Title: Cirbp protein (cirbpb) in Danio rerio [A0A8M1N8U3]

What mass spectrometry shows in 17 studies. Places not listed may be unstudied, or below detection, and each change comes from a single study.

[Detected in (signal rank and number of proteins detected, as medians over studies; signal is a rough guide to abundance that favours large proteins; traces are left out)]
PAC2 cells — rank 22 of 6400 (1 study)
endothelial cells — rank 13 of 2000 (1 study)
larval trunk — rank 98 of 5700 (1 study)
larva — rank 120 of 6000 (1 study)
embryo — rank 110 of 1500 (3 studies, 61 to 240)
liver — rank 310 of 5200 (1 study)
eye — rank 190 of 1700 (2 studies, 140 to 240)
ventricle — rank 400 of 5000 (1 study)
atrium — rank 410 of 5300 (1 study)
telencephalon — rank 130 of 420 (2 studies, 86 to 170)
tectum and habenula — rank 210 of 720 (1 study)
medulla oblongata — rank 250 of 580 (1 study)
testis — rank 350 of 1100 (1 study)
heart — rank 510 of 1200 (1 study)
heart atrium — rank 510 of 830 (1 study)
sperm — rank 2400 of 4700 (1 study)

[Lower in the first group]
bbs1 knockout vs wild type [whole eyes of adult zebrafish]: 1.6× (n=4)

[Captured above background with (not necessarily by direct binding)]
AHA-labeled (4 mM, 48 h) vs unlabeled control [BONCAT (DBCO-agarose click) pull-downs from whole zebrafish larvae]: 5.6× (n=3)